**XKR4 (XK-related protein 4) in Homo sapiens [Q5GH76]**

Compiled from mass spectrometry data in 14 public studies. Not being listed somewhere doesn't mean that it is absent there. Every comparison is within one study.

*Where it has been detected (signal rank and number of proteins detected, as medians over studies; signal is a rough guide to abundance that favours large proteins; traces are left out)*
- hippocampus	no. 2000 of 5300 (1 study)
- induced neurons	no. 4100 of 8700 (2 studies, 4000 to 4200)
- prefrontal cortex	no. 4400 of 8500 (1 study)
- iPSC-derived neurons	no. 3900 of 6900 (3 studies, 3300 to 3900)
- Ewing sarcoma cells	no. 4100 of 7300 (1 study)
- hippocampal graft (Homo sapiens with Mus musculus)	no. 4400 of 7600 (1 study)
- cortical organoids	no. 4100 of 6100 (1 study)

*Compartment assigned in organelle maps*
- plasma membrane	iNeurons

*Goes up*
- 10-week cortical organoids differentiated from human induced pluripotent stem cells vs human induced pluripotent stem cells (UCLiOO017-A-1 line) | cortical organoids (IDMA medium) vs undifferentiated iPSCs | quantified only in IDMA organoid (n=3)
- human neural stem cells differentiated in culture for 14 days vs human neural stem cells in culture | 14 days of differentiation (PBS) vs undifferentiated | quantified only in PBS (n=3)
- human hiPSC-derived Ngn2-induced neurons vs human hiPSCs | Ngn2-induced neurons (18 days) vs hiPSCs | quantified only in iN neurons (n=2)
- human iPSC-derived cells carrying doxycycline-inducible NGN2, cultured feeder-free | day 7 of neuronal induction vs undifferentiated iPSCs | quantified only in Day 7 neurons (n=3)
- human iPSC-derived cells carrying doxycycline-inducible NGN2, cultured feeder-free | day 14 of neuronal induction vs undifferentiated iPSCs | quantified only in Day 14 neurons (n=3)
- human KOLF2.1J iPSCs differentiated into neurons in culture | day 7 of neuronal differentiation vs undifferentiated iPSCs | 610x (n=5)
- human KOLF2.1J iPSCs differentiated into neurons in culture | day 10 of neuronal differentiation vs undifferentiated iPSCs | 680x (n=5)
- human KOLF2.1J iPSCs differentiated into neurons in culture | day 14 of neuronal differentiation vs undifferentiated iPSCs | 890x (n=5)
- human KOLF2.1J iPSCs differentiated into neurons in culture | day 21 of neuronal differentiation vs undifferentiated iPSCs | 950x (n=5)
- human KOLF2.1J iPSCs differentiated into neurons in culture | day 28 of neuronal differentiation vs undifferentiated iPSCs | 1200x (n=5)
- intact dorsal forebrain-enriched telencephalic organoids grown from human H9 embryonic stem cells | day 90 vs day 60 | 1.6x (n=3)